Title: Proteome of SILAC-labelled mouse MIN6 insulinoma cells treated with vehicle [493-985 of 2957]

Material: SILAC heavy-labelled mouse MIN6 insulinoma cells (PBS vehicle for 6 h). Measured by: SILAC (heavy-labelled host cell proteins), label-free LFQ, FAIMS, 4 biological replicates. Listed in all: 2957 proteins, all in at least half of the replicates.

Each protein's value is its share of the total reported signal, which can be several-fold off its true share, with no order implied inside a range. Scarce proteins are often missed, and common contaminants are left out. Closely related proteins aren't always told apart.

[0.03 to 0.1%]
{"Gene": "Alg2", "Protein id": "Q9DBE8"}
{"Gene": "Atp5po", "Protein id": "Q9DB20"}
{"Gene": "Bcap31", "Protein id": "Q61335"}
{"Gene": "Bpnt1", "Protein id": "Q9Z0S1"}
{"Gene": "Dnajb11", "Protein id": "Q99KV1"}
{"Gene": "Eif3k", "Protein id": "Q9DBZ5"}
{"Gene": "Ero1a", "Protein id": "Q8R180"}
{"Gene": "Fkbp3", "Protein id": "Q62446"}
{"Gene": "Gale", "Protein id": "Q8R059"}
{"Gene": "Gbf1", "Protein id": "Q6DFZ1"}
{"Gene": "Glul", "Protein id": "P15105"}
{"Gene": "Golgb1", "Protein id": "E9QAH1"}
{"Gene": "H1-5", "Protein id": "P43276"}
{"Gene": "Hdlbp", "Protein id": "Q8VDJ3"}
{"Gene": "Hsd17b4", "Protein id": "P51660"}
{"Gene": "Ilf3", "Protein id": "Q9Z1X4"}
{"Gene": "Luc7l2", "Protein id": "Q7TNC4"}
{"Gene": "Mlec", "Protein id": "Q6ZQI3"}
{"Gene": "Nasp", "Protein id": "Q99MD9"}
{"Gene": "Nop58", "Protein id": "Q6DFW4"}
{"Gene": "Nt5dc2", "Protein id": "Q91X76"}
{"Gene": "Papss2", "Protein id": "O88428"}
{"Gene": "Pcbd1", "Protein id": "P61458"}
{"Gene": "Pcmt1", "Protein id": "P23506"}
{"Gene": "Peg3", "Protein id": "Q3URU2"}
{"Gene": "Ppid", "Protein id": "Q9CR16"}
{"Gene": "Prdx2", "Protein id": "Q61171"}
{"Gene": "Psmd7", "Protein id": "P26516"}
{"Gene": "Rpl18", "Protein id": "P35980"}
{"Gene": "Rpl21", "Protein id": "O09167"}
{"Gene": "Sf3b1", "Protein id": "Q99NB9"}
{"Gene": "Suclg1", "Protein id": "Q9WUM5"}
{"Gene": "Tnpo1", "Protein id": "Q8BFY9"}
{"Gene": "Vars1", "Protein id": "Q9Z1Q9"}
{"Gene": "Ywhaq", "Protein id": "P68254"}

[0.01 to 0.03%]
{"Gene": "Abat", "Protein id": "P61922"}
{"Gene": "Abcd3", "Protein id": "P55096"}
{"Gene": "Acaca", "Protein id": "Q5SWU9"}
{"Gene": "Acads", "Protein id": "Q07417"}
{"Gene": "Acot13", "Protein id": "Q9CQR4"}
{"Gene": "Acsl5", "Protein id": "Q8JZR0"}
{"Gene": "Actr2", "Protein id": "P61161"}
{"Gene": "Actr3", "Protein id": "Q99JY9"}
{"Gene": "Adh1", "Protein id": "P00329"}
{"Gene": "Adpgk", "Protein id": "Q8VDL4"}
{"Gene": "Adsl", "Protein id": "P54822"}
{"Gene": "Ahcy", "Protein id": "P50247"}
{"Gene": "Ahcyl1", "Protein id": "Q80SW1"}
{"Gene": "Akr1a1", "Protein id": "Q9JII6"}
{"Gene": "Alyref/Alyref2", "Protein id": "O08583"}
{"Gene": "Ampd2", "Protein id": "Q9DBT5"}
{"Gene": "Anp32a", "Protein id": "O35381"}
{"Gene": "Ap1b1", "Protein id": "O35643"}
{"Gene": "Ap2a2", "Protein id": "P17427"}
{"Gene": "Ap2m1", "Protein id": "P84091"}
{"Gene": "Ap3d1", "Protein id": "O54774"}
{"Gene": "Apoo", "Protein id": "Q9DCZ4"}
{"Gene": "Arf4", "Protein id": "P61750"}
{"Gene": "Arf5", "Protein id": "P84084"}
{"Gene": "Arfgef3", "Protein id": "Q3UGY8"}
{"Gene": "Arfip1", "Protein id": "G5E8V9"}
{"Gene": "Arhgdia", "Protein id": "Q99PT1"}
{"Gene": "Arl1", "Protein id": "P61211"}
{"Gene": "Arl3", "Protein id": "Q9WUL7"}
{"Gene": "Arl8b/Arl8a", "Protein id": "Q9CQW2"}
{"Gene": "Armc10", "Protein id": "Q9D0L7"}
{"Gene": "Arpc4", "Protein id": "P59999"}
{"Gene": "Asah1", "Protein id": "Q9WV54"}
{"Gene": "Atic", "Protein id": "Q9CWJ9"}
{"Gene": "Atp13a1", "Protein id": "Q9EPE9"}
{"Gene": "Atp1b1", "Protein id": "P14094"}
{"Gene": "Atp1b3", "Protein id": "P97370"}
{"Gene": "Atp2b1", "Protein id": "G5E829"}
{"Gene": "Atp6ap1", "Protein id": "Q9R1Q9"}
{"Gene": "Atp6ap2", "Protein id": "Q9CYN9"}
{"Gene": "Atp6v0a1", "Protein id": "Q9Z1G4"}
{"Gene": "Atp6v1c1", "Protein id": "Q9Z1G3"}
{"Gene": "Atp6v1f", "Protein id": "Q9D1K2"}
{"Gene": "Baz1b", "Protein id": "Q9Z277"}
{"Gene": "Bsg", "Protein id": "P18572"}
{"Gene": "Cadps", "Protein id": "Q80TJ1"}
{"Gene": "Calu", "Protein id": "O35887"}
{"Gene": "Camk2b", "Protein id": "P28652"}
{"Gene": "Camk2d", "Protein id": "Q6PHZ2"}
{"Gene": "Capn2", "Protein id": "O08529"}
{"Gene": "Capns1", "Protein id": "O88456"}
{"Gene": "Capzb", "Protein id": "P47757"}
{"Gene": "Cbr1", "Protein id": "P48758"}
{"Gene": "Cbs", "Protein id": "Q91WT9"}
{"Gene": "Cbx3", "Protein id": "P23198"}
{"Gene": "Cbx5", "Protein id": "Q61686"}
{"Gene": "Cck", "Protein id": "P09240"}
{"Gene": "Cd63", "Protein id": "P41731"}
{"Gene": "Cdk1", "Protein id": "P11440"}
{"Gene": "Cfl2", "Protein id": "P45591"}
{"Gene": "Chd4", "Protein id": "Q6PDQ2"}
{"Gene": "Chmp4b", "Protein id": "Q9D8B3"}
{"Gene": "Cisd2", "Protein id": "Q9CQB5"}
{"Gene": "Ckap5", "Protein id": "A2AGT5"}
{"Gene": "Ckb", "Protein id": "Q04447"}
{"Gene": "Clic1", "Protein id": "Q9Z1Q5"}
{"Gene": "Clta", "Protein id": "O08585"}
{"Gene": "Cmpk1", "Protein id": "Q9DBP5"}
{"Gene": "Cnpy3", "Protein id": "Q9DAU1"}
{"Gene": "Cope", "Protein id": "O89079"}
{"Gene": "Cops2", "Protein id": "P61202"}
{"Gene": "Cops3", "Protein id": "O88543"}
{"Gene": "Cops4", "Protein id": "O88544"}
{"Gene": "Cops6", "Protein id": "O88545"}
{"Gene": "Coro1c", "Protein id": "Q9WUM4"}
{"Gene": "Cox17", "Protein id": "P56394"}
{"Gene": "Csde1", "Protein id": "Q91W50"}
{"Gene": "Csnk2a2", "Protein id": "O54833"}
{"Gene": "Csnk2b", "Protein id": "P67871"}
{"Gene": "Ctps1", "Protein id": "P70698"}
{"Gene": "Cttn", "Protein id": "Q60598"}
{"Gene": "Cul4b", "Protein id": "A2A432"}
{"Gene": "Cyc1", "Protein id": "Q9D0M3"}
{"Gene": "Dctn2", "Protein id": "Q99KJ8"}
{"Gene": "Dcx", "Protein id": "O88809"}
{"Gene": "Ddx19a", "Protein id": "Q61655"}
{"Gene": "Ddx39a", "Protein id": "Q8VDW0"}
{"Gene": "Ddx6", "Protein id": "P54823"}
{"Gene": "Dhx15", "Protein id": "O35286"}
{"Gene": "Dlk1", "Protein id": "Q09163"}
{"Gene": "Dlst", "Protein id": "Q9D2G2"}
{"Gene": "Dnaja2", "Protein id": "Q9QYJ0"}
{"Gene": "Dnajc3", "Protein id": "Q91YW3"}
{"Gene": "Dnm1l", "Protein id": "Q8K1M6"}
{"Gene": "Dnm2", "Protein id": "P39054"}
{"Gene": "Dnmt1", "Protein id": "P13864"}
{"Gene": "Dpm1", "Protein id": "O70152"}
{"Gene": "Drg2", "Protein id": "Q9QXB9"}
{"Gene": "Dstn", "Protein id": "Q9R0P5"}
{"Gene": "Dut", "Protein id": "Q9CQ43"}
{"Gene": "Dync1i2", "Protein id": "O88487"}
{"Gene": "Dynll1/Dynll2", "Protein id": "P63168"}
{"Gene": "Edc4", "Protein id": "Q3UJB9"}
{"Gene": "Eea1", "Protein id": "Q8BL66"}
{"Gene": "Eftud2", "Protein id": "O08810"}
{"Gene": "Ehd1", "Protein id": "Q9WVK4"}
{"Gene": "Eif2s1", "Protein id": "Q6ZWX6"}
{"Gene": "Eif2s2", "Protein id": "Q99L45"}
{"Gene": "Eif2s3x/Eif2s3y", "Protein id": "Q9Z0N1"}
{"Gene": "Eif3d", "Protein id": "O70194"}
{"Gene": "Eif4a3", "Protein id": "Q91VC3"}
{"Gene": "Eif4e", "Protein id": "P63073"}
{"Gene": "Eif5b", "Protein id": "Q05D44"}
{"Gene": "Elavl1", "Protein id": "P70372"}
{"Gene": "Eloc", "Protein id": "P83940"}
{"Gene": "Elp1", "Protein id": "Q7TT37"}
{"Gene": "Emb", "Protein id": "P21995"}
{"Gene": "Emc8", "Protein id": "O70378"}
{"Gene": "Enpp5", "Protein id": "Q9EQG7"}
{"Gene": "Ephx1", "Protein id": "Q9D379"}
{"Gene": "Erlin2", "Protein id": "Q8BFZ9"}
{"Gene": "Erp29", "Protein id": "P57759"}
{"Gene": "Etf1", "Protein id": "Q8BWY3"}
{"Gene": "Etfdh", "Protein id": "Q921G7"}
{"Gene": "FAM120A", "Protein id": "Q6A0A9"}
{"Gene": "Fam162a", "Protein id": "Q9D6U8"}
{"Gene": "Fam3c", "Protein id": "Q91VU0"}
{"Gene": "Farsa", "Protein id": "Q8C0C7"}
{"Gene": "Fhl1", "Protein id": "P97447"}
{"Gene": "Fkbp9", "Protein id": "Q9Z247"}
{"Gene": "Flna", "Protein id": "Q8BTM8"}
{"Gene": "Fth1", "Protein id": "P09528"}
{"Gene": "Fxn", "Protein id": "O35943"}
{"Gene": "G3bp1", "Protein id": "P97855"}
{"Gene": "G3bp2", "Protein id": "P97379"}
{"Gene": "G6pdx", "Protein id": "Q00612"}
{"Gene": "Galnt2", "Protein id": "Q6PB93"}
{"Gene": "Gart", "Protein id": "Q64737"}
{"Gene": "Gatd3", "Protein id": "Q9D172"}
{"Gene": "Gba1", "Protein id": "P17439"}
{"Gene": "Gcn1", "Protein id": "E9PVA8"}
{"Gene": "Gdap1l1", "Protein id": "Q8VE33"}
{"Gene": "Get3", "Protein id": "O54984"}
{"Gene": "Gfpt1", "Protein id": "P47856"}
{"Gene": "Glod4", "Protein id": "Q9CPV4"}
{"Gene": "Glrx3", "Protein id": "Q9CQM9"}
{"Gene": "Gmppa", "Protein id": "Q922H4"}
{"Gene": "Gmppb", "Protein id": "Q8BTZ7"}
{"Gene": "Gmps", "Protein id": "Q3THK7"}
{"Gene": "Gnai2", "Protein id": "P08752"}
{"Gene": "Gnaq", "Protein id": "P21279"}
{"Gene": "Gnb2/Gnb4", "Protein id": "P62880"}
{"Gene": "Golga3", "Protein id": "P55937"}
{"Gene": "Golim4", "Protein id": "Q8BXA1"}
{"Gene": "Gorasp2", "Protein id": "Q99JX3"}
{"Gene": "Got1", "Protein id": "P05201"}
{"Gene": "Gpc4", "Protein id": "P51655"}
{"Gene": "Gps1", "Protein id": "Q99LD4"}
{"Gene": "Gripap1", "Protein id": "Q8VD04"}
{"Gene": "Gsdma", "Protein id": "Q9EST1"}
{"Gene": "Gspt1/Gspt2", "Protein id": "Q8R050"}
{"Gene": "Hdac1", "Protein id": "O09106"}
{"Gene": "Hdac6", "Protein id": "Q9Z2V5"}
{"Gene": "Hdgf", "Protein id": "P51859"}
{"Gene": "Hexa", "Protein id": "P29416"}
{"Gene": "Hexb", "Protein id": "P20060"}
{"Gene": "Hibch", "Protein id": "Q8QZS1"}
{"Gene": "Hnrnpa0", "Protein id": "Q9CX86"}
{"Gene": "Hnrnpdl", "Protein id": "Q9Z130"}
{"Gene": "Hnrnph2", "Protein id": "P70333"}
{"Gene": "Hnrnpll", "Protein id": "Q921F4"}
{"Gene": "Hnrnpul2", "Protein id": "Q00PI9"}
{"Gene": "Hsd17b12", "Protein id": "O70503"}
{"Gene": "Hspa13", "Protein id": "Q8BM72"}
{"Gene": "Hspa4l", "Protein id": "P48722"}
{"Gene": "Hspe1", "Protein id": "Q64433"}
{"Gene": "Huwe1", "Protein id": "Q7TMY8"}
{"Gene": "Iap", "Protein id": "P03975"}
{"Gene": "Idh1", "Protein id": "O88844"}
{"Gene": "Ilf2", "Protein id": "Q9CXY6"}
{"Gene": "Impa1", "Protein id": "O55023"}
{"Gene": "Ina", "Protein id": "P46660"}
{"Gene": "Ipo7", "Protein id": "Q9EPL8"}
{"Gene": "Isoc1", "Protein id": "Q91V64"}
{"Gene": "Kars1", "Protein id": "Q99MN1"}
{"Gene": "Khdrbs1", "Protein id": "Q60749"}
{"Gene": "Khsrp", "Protein id": "Q3U0V1"}
{"Gene": "Ktn1", "Protein id": "F8VQC7"}
{"Gene": "Lap3", "Protein id": "Q9CPY7"}
{"Gene": "Lgals3bp", "Protein id": "Q07797"}
{"Gene": "Lta4h", "Protein id": "P24527"}
{"Gene": "Lyplal1", "Protein id": "Q3UFF7"}
{"Gene": "Man2b1", "Protein id": "O09159"}
{"Gene": "Man2b2", "Protein id": "O54782"}
{"Gene": "Map1b", "Protein id": "P14873"}
{"Gene": "Map1lc3b", "Protein id": "Q9CQV6"}
{"Gene": "Map4", "Protein id": "P27546"}
{"Gene": "Mapk1", "Protein id": "P63085"}
{"Gene": "Mapre1", "Protein id": "Q61166"}
{"Gene": "Mars1", "Protein id": "Q68FL6"}
{"Gene": "Mboat7", "Protein id": "Q8CHK3"}
{"Gene": "Me2", "Protein id": "Q99KE1"}
{"Gene": "Mki67", "Protein id": "E9PVX6"}
{"Gene": "Mogs", "Protein id": "Q80UM7"}
{"Gene": "Mtch2", "Protein id": "Q791V5"}
{"Gene": "Mtco1", "Protein id": "P00397"}
{"Gene": "Mtco2", "Protein id": "P00405"}
{"Gene": "Mthfd2", "Protein id": "P18155"}
{"Gene": "Mybbp1a", "Protein id": "Q7TPV4"}
{"Gene": "Myef2", "Protein id": "Q8C854"}
{"Gene": "Myo6", "Protein id": "Q64331"}
{"Gene": "Naa15", "Protein id": "Q80UM3"}
{"Gene": "Naca", "Protein id": "Q60817"}
{"Gene": "Naga", "Protein id": "Q9QWR8"}
{"Gene": "Nampt", "Protein id": "Q99KQ4"}
{"Gene": "Nap1l4", "Protein id": "Q78ZA7"}
{"Gene": "Ndufa10", "Protein id": "Q99LC3"}
{"Gene": "Ndufa12", "Protein id": "Q7TMF3"}
{"Gene": "Ndufa2", "Protein id": "Q9CQ75"}
{"Gene": "Ndufa4", "Protein id": "Q62425"}
{"Gene": "Ndufab1", "Protein id": "Q9CR21"}
{"Gene": "Ndufb10", "Protein id": "Q9DCS9"}
{"Gene": "Ndufb4", "Protein id": "Q9CQC7"}
{"Gene": "Ndufb9", "Protein id": "Q9CQJ8"}
{"Gene": "Ndufc2", "Protein id": "Q9CQ54"}
{"Gene": "Ndufs5", "Protein id": "Q99LY9"}
{"Gene": "Ndufs6", "Protein id": "P52503"}
{"Gene": "Ndufv1", "Protein id": "Q91YT0"}
{"Gene": "Nedd4", "Protein id": "P46935"}
{"Gene": "Nmral1", "Protein id": "Q8K2T1"}
{"Gene": "Nomo1", "Protein id": "Q6GQT9"}
{"Gene": "Nop56", "Protein id": "Q9D6Z1"}
{"Gene": "Nptn", "Protein id": "P97300"}
{"Gene": "Npy", "Protein id": "P57774"}
{"Gene": "Nrdc", "Protein id": "Q8BHG1"}
{"Gene": "Nt5c2", "Protein id": "Q3V1L4"}
{"Gene": "Nudc", "Protein id": "O35685"}
{"Gene": "Numa1", "Protein id": "E9Q7G0"}
{"Gene": "Nup205", "Protein id": "B9EJ54"}
{"Gene": "Nup93", "Protein id": "Q8BJ71"}
{"Gene": "Ociad1", "Protein id": "Q9CRD0"}
{"Gene": "Ociad2", "Protein id": "Q9D8W7"}
{"Gene": "Ogt", "Protein id": "Q8CGY8"}
{"Gene": "Ola1", "Protein id": "Q9CZ30"}
{"Gene": "Opa1", "Protein id": "P58281"}
{"Gene": "Osbp", "Protein id": "Q3B7Z2"}
{"Gene": "P10404", "Protein id": "P10404"}
{"Gene": "P4ha1", "Protein id": "Q60715"}
{"Gene": "Pafah1b1", "Protein id": "P63005"}
{"Gene": "Pafah1b3", "Protein id": "Q61205"}
{"Gene": "Paics", "Protein id": "Q9DCL9"}
{"Gene": "Park7", "Protein id": "Q99LX0"}
{"Gene": "Parp1", "Protein id": "P11103"}
{"Gene": "Pcca", "Protein id": "Q91ZA3"}
{"Gene": "Pcsk1n", "Protein id": "Q9QXV0"}
{"Gene": "Pcyox1", "Protein id": "Q9CQF9"}
{"Gene": "Pdap1", "Protein id": "Q3UHX2"}
{"Gene": "Pdcd6", "Protein id": "P12815"}
{"Gene": "Pds5b", "Protein id": "Q4VA53"}
{"Gene": "Pdyn", "Protein id": "O35417"}
{"Gene": "Pfas", "Protein id": "Q5SUR0"}
{"Gene": "Pfkm", "Protein id": "P47857"}
{"Gene": "Pgap1", "Protein id": "Q3UUQ7"}
{"Gene": "Pld3", "Protein id": "O35405"}
{"Gene": "Plxnb2", "Protein id": "B2RXS4"}
{"Gene": "Pnp", "Protein id": "P23492"}
{"Gene": "Pofut2", "Protein id": "Q8VHI3"}
{"Gene": "Pon3", "Protein id": "Q62087"}
{"Gene": "Ppa1", "Protein id": "Q9D819"}
{"Gene": "Ppat", "Protein id": "Q8CIH9"}
{"Gene": "Ppp1r1a", "Protein id": "Q9ERT9"}
{"Gene": "Ppp1r7", "Protein id": "Q3UM45"}
{"Gene": "Ppp2ca", "Protein id": "P63330"}
{"Gene": "Ppp5c", "Protein id": "Q60676"}
{"Gene": "Ppp6r3", "Protein id": "Q922D4"}
{"Gene": "Ppt1", "Protein id": "O88531"}
{"Gene": "Preb", "Protein id": "Q9WUQ2"}
{"Gene": "Prep", "Protein id": "Q9QUR6"}
{"Gene": "Prkaa1", "Protein id": "Q5EG47"}
{"Gene": "Prkaca/Prkacb", "Protein id": "P05132"}
{"Gene": "Prpf6", "Protein id": "Q91YR7"}
{"Gene": "Prps1", "Protein id": "Q9D7G0"}
{"Gene": "Psip1", "Protein id": "Q99JF8"}
{"Gene": "Psma6", "Protein id": "Q9QUM9"}
{"Gene": "Psma7/Psma8", "Protein id": "Q9Z2U0"}
{"Gene": "Psmb1", "Protein id": "O09061"}
{"Gene": "Psmb4", "Protein id": "P99026"}
{"Gene": "Psmc1", "Protein id": "P62192"}
{"Gene": "Psmc2", "Protein id": "P46471"}
{"Gene": "Psmc3", "Protein id": "O88685"}
{"Gene": "Psmc4", "Protein id": "P54775"}
{"Gene": "Psmc5", "Protein id": "P62196"}
{"Gene": "Psmd12", "Protein id": "Q9D8W5"}
{"Gene": "Psmd14", "Protein id": "O35593"}
{"Gene": "Psmd3", "Protein id": "P14685"}
{"Gene": "Psmd4", "Protein id": "O35226"}
{"Gene": "Psmd6", "Protein id": "Q99JI4"}
{"Gene": "Psmd8", "Protein id": "Q9CX56"}
{"Gene": "Psme1", "Protein id": "P97371"}
{"Gene": "Psph", "Protein id": "Q99LS3"}
{"Gene": "Ptma", "Protein id": "P26350"}
{"Gene": "Ptprn", "Protein id": "Q60673"}
{"Gene": "Ptrh2", "Protein id": "Q8R2Y8"}
{"Gene": "Pura", "Protein id": "P42669"}
{"Gene": "Purb", "Protein id": "O35295"}
{"Gene": "Pycr3", "Protein id": "Q9DCC4"}
{"Gene": "Qars1", "Protein id": "Q8BML9"}
{"Gene": "Qdpr", "Protein id": "Q8BVI4"}
{"Gene": "Rab10", "Protein id": "P61027"}
{"Gene": "Rab18", "Protein id": "P35293"}
{"Gene": "Rab21", "Protein id": "P35282"}
{"Gene": "Rab27a", "Protein id": "Q9ERI2"}
{"Gene": "Rab3gap1", "Protein id": "Q80UJ7"}
{"Gene": "Rab3gap2", "Protein id": "Q8BMG7"}
{"Gene": "Ranbp1", "Protein id": "P34022"}
{"Gene": "Ranbp2", "Protein id": "Q9ERU9"}
{"Gene": "Ranbp3", "Protein id": "Q9CT10"}
{"Gene": "Rangap1", "Protein id": "P46061"}
{"Gene": "Rbbp4", "Protein id": "Q60972"}
{"Gene": "Rbm14", "Protein id": "Q8C2Q3"}
{"Gene": "Rbm39", "Protein id": "Q8VH51"}
{"Gene": "Rbmxl1", "Protein id": "Q91VM5"}
{"Gene": "Rcc2", "Protein id": "Q8BK67"}
{"Gene": "Rdh11", "Protein id": "Q9QYF1"}
{"Gene": "Rnh1", "Protein id": "Q91VI7"}
{"Gene": "Rpa1", "Protein id": "Q8VEE4"}
{"Gene": "Rpl11", "Protein id": "Q9CXW4"}
{"Gene": "Rpl13a", "Protein id": "P19253"}
{"Gene": "Rpl22", "Protein id": "P67984"}
{"Gene": "Rpl23", "Protein id": "P62830"}
{"Gene": "Rpl27", "Protein id": "P61358"}
{"Gene": "Rpl32", "Protein id": "P62911"}
{"Gene": "Rpl34", "Protein id": "Q9D1R9"}
{"Gene": "Rpl35", "Protein id": "Q6ZWV7"}
{"Gene": "Rpl36", "Protein id": "P47964"}
{"Gene": "Rprd1b", "Protein id": "Q9CSU0"}
{"Gene": "Rps27", "Protein id": "Q6ZWU9"}
{"Gene": "Rps6", "Protein id": "P62754"}
{"Gene": "RTRAF", "Protein id": "Q9CQE8"}
{"Gene": "Rttn", "Protein id": "Q8R4Y8"}
{"Gene": "Ruvbl1", "Protein id": "P60122"}
{"Gene": "Ruvbl2", "Protein id": "Q9WTM5"}
{"Gene": "Sae1", "Protein id": "Q9R1T2"}
{"Gene": "Samm50", "Protein id": "Q8BGH2"}
{"Gene": "Scamp1", "Protein id": "Q8K021"}
{"Gene": "Scarb2", "Protein id": "O35114"}
{"Gene": "Scgn", "Protein id": "Q91WD9"}
{"Gene": "Sdhc", "Protein id": "Q9CZB0"}
{"Gene": "Sec11a", "Protein id": "Q9R0P6"}
{"Gene": "Sec13", "Protein id": "Q9D1M0"}
{"Gene": "Sec23ip", "Protein id": "Q6NZC7"}
{"Gene": "Sec61a1", "Protein id": "P61620"}
{"Gene": "Sec61b", "Protein id": "Q9CQS8"}
{"Gene": "Sel1l", "Protein id": "Q9Z2G6"}
{"Gene": "Septin11", "Protein id": "Q8C1B7"}
{"Gene": "Septin7", "Protein id": "O55131"}
{"Gene": "Septin9", "Protein id": "Q80UG5"}
{"Gene": "Serpinb6", "Protein id": "Q60854"}
{"Gene": "Sez6l2", "Protein id": "Q4V9Z5"}
{"Gene": "Sf3a1", "Protein id": "Q8K4Z5"}
{"Gene": "Sf3a2", "Protein id": "Q62203"}
{"Gene": "Sf3a3", "Protein id": "Q9D554"}
{"Gene": "Sf3b3", "Protein id": "Q921M3"}
{"Gene": "Sf3b5", "Protein id": "Q923D4"}
{"Gene": "Sgpl1", "Protein id": "Q8R0X7"}
{"Gene": "Sgta", "Protein id": "Q8BJU0"}
{"Gene": "Skic8", "Protein id": "Q9ERF3"}
{"Gene": "Skp1", "Protein id": "Q9WTX5"}
{"Gene": "Slc25a1", "Protein id": "Q8JZU2"}
{"Gene": "Slc25a11", "Protein id": "Q9CR62"}
{"Gene": "Slc38a10", "Protein id": "Q5I012"}
{"Gene": "Slc7a14", "Protein id": "Q8BXR1"}
{"Gene": "Smarca5", "Protein id": "Q91ZW3"}
{"Gene": "Smc1a", "Protein id": "Q9CU62"}
{"Gene": "Smc3", "Protein id": "Q9CW03"}
{"Gene": "Smu1", "Protein id": "Q3UKJ7"}
{"Gene": "Snrpd1", "Protein id": "P62315"}
{"Gene": "Snrpd2", "Protein id": "P62317"}
{"Gene": "Snrpd3", "Protein id": "P62320"}
{"Gene": "Snrpn/Snrpb", "Protein id": "P63163"}
{"Gene": "Snx1", "Protein id": "Q9WV80"}
{"Gene": "Sod2", "Protein id": "P09671"}
{"Gene": "Sorbs2", "Protein id": "Q3UTJ2"}
{"Gene": "Srm", "Protein id": "Q64674"}
{"Gene": "Srp54", "Protein id": "P14576"}
{"Gene": "Srp72", "Protein id": "F8VQC1"}
{"Gene": "Srp9", "Protein id": "P49962"}
{"Gene": "Srrt", "Protein id": "Q99MR6"}
{"Gene": "Srsf5", "Protein id": "O35326"}
{"Gene": "Ssr3", "Protein id": "Q9DCF9"}
{"Gene": "Ssrp1", "Protein id": "Q08943"}
{"Gene": "Strap", "Protein id": "Q9Z1Z2"}
{"Gene": "Stt3b", "Protein id": "Q3TDQ1"}
{"Gene": "Stub1", "Protein id": "Q9WUD1"}
{"Gene": "Stxbp1", "Protein id": "O08599"}
{"Gene": "Sumo3", "Protein id": "Q9Z172"}
{"Gene": "Supt16h", "Protein id": "Q920B9"}
{"Gene": "Syn1", "Protein id": "O88935"}
{"Gene": "Sytl4", "Protein id": "Q9R0Q1"}
{"Gene": "Tars1", "Protein id": "Q9D0R2"}
{"Gene": "Tbl2", "Protein id": "Q9R099"}
{"Gene": "Tecr", "Protein id": "Q9CY27"}
{"Gene": "Tfg", "Protein id": "Q9Z1A1"}
{"Gene": "Tfrc", "Protein id": "Q62351"}
{"Gene": "Tjp1", "Protein id": "P39447"}
{"Gene": "Tkt", "Protein id": "P40142"}
{"Gene": "Tmed5", "Protein id": "Q9CXE7"}
{"Gene": "Tmem214", "Protein id": "Q8BM55"}
{"Gene": "Tmpo", "Protein id": "Q61033"}
{"Gene": "Tmx3", "Protein id": "Q8BXZ1"}
{"Gene": "Tomm70", "Protein id": "Q9CZW5"}
{"Gene": "Top1", "Protein id": "Q04750"}
{"Gene": "Top2a", "Protein id": "Q01320"}
{"Gene": "Tor1aip2", "Protein id": "Q8BYU6"}
{"Gene": "Tor1b", "Protein id": "Q9ER41"}
{"Gene": "Tpd52", "Protein id": "Q62393"}
{"Gene": "Tpp1", "Protein id": "O89023"}
{"Gene": "Tpp2", "Protein id": "Q64514"}
{"Gene": "Tpr", "Protein id": "F6ZDS4"}
{"Gene": "Trap1", "Protein id": "Q9CQN1"}
{"Gene": "Tsn", "Protein id": "Q62348"}
{"Gene": "Tsnax", "Protein id": "Q9QZE7"}
{"Gene": "Ttll12", "Protein id": "Q3UDE2"}
{"Gene": "Tuba4a", "Protein id": "P68368"}
{"Gene": "Tubb2a", "Protein id": "Q7TMM9"}
{"Gene": "Tubb3", "Protein id": "Q9ERD7"}
{"Gene": "Txndc12", "Protein id": "Q9CQU0"}
{"Gene": "Txnrd1", "Protein id": "Q9JMH6"}
{"Gene": "U2af1", "Protein id": "Q9D883"}
{"Gene": "U2af2", "Protein id": "P26369"}
{"Gene": "U2surp", "Protein id": "Q6NV83"}
{"Gene": "Uba5", "Protein id": "Q8VE47"}
{"Gene": "Uba6", "Protein id": "Q8C7R4"}
{"Gene": "Ube2n", "Protein id": "P61089"}
{"Gene": "Ube2o", "Protein id": "Q6ZPJ3"}
{"Gene": "Uchl5", "Protein id": "Q9WUP7"}
{"Gene": "Ufsp2", "Protein id": "Q99K23"}
{"Gene": "Upf1", "Protein id": "Q9EPU0"}
{"Gene": "Uqcrb", "Protein id": "Q9D855"}
{"Gene": "Uqcrfs1", "Protein id": "Q9CR68"}
{"Gene": "Uqcrh", "Protein id": "P99028"}
{"Gene": "Uqcrq", "Protein id": "Q9CQ69"}
{"Gene": "Usp5", "Protein id": "P56399"}
{"Gene": "Utrn", "Protein id": "E9Q6R7"}
{"Gene": "Vapb", "Protein id": "Q9QY76"}
{"Gene": "Vat1l", "Protein id": "Q80TB8"}
{"Gene": "Vdac3", "Protein id": "Q60931"}
{"Gene": "Vma21", "Protein id": "Q78T54"}
{"Gene": "Vps4b", "Protein id": "P46467"}
{"Gene": "Vrk1", "Protein id": "Q80X41"}
{"Gene": "Vwa8", "Protein id": "Q8CC88"}
{"Gene": "Xpo1", "Protein id": "Q6P5F9"}
{"Gene": "Yars1", "Protein id": "Q91WQ3"}
{"Gene": "Ybx1", "Protein id": "P62960"}
{"Gene": "Yipf5", "Protein id": "Q9EQQ2"}
{"Gene": "Ywhag", "Protein id": "P61982"}
{"Gene": "Ywhah", "Protein id": "P68510"}
{"Gene": "Zmpste24", "Protein id": "Q80W54"}